Effect of 20-minute pervanadate treatment on YAP1-associated proteins in human HEK293 T-REx cells

HEK293 T-REx Flp-In cells expressing inducible Strep-HA-tagged YAP1 were treated for 20 minutes with pervanadate or left untreated. YAP1 complexes were then purified on Strep-Tactin beads. Pervanadate is made by mixing sodium vanadate with hydrogen peroxide and strongly inhibits protein tyrosine phosphatases, which rapidly raises tyrosine phosphorylation across the cell. The aim was to see how an acute shift in phosphorylation alters which proteins bind YAP1.

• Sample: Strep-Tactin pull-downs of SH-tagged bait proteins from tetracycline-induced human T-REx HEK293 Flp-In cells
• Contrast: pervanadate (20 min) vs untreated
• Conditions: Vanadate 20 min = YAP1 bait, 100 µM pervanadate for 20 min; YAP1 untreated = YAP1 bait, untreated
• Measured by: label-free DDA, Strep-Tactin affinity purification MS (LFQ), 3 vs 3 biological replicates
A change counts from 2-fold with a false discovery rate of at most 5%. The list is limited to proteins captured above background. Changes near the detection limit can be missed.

Of 333 proteins compared, none was higher and 3 lower in “Vanadate 20 min” than in “YAP1 untreated”.

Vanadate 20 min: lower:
Gene name	Protein	Fold change	Same direction in
VIM	Vimentin	3.4-fold	3/3
YWHAG	14-3-3 protein gamma	2.8-fold	3/3

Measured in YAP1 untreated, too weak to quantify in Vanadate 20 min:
Symbol	Description	Replicates detected
MYO1C	Unconventional myosin-Ic	3/3

Few proteins differ between treated and untreated YAP1 pull-downs. Vimentin and the 14-3-3 gamma isoform are recovered less after treatment, and unconventional myosin-Ic was not detected in treated samples.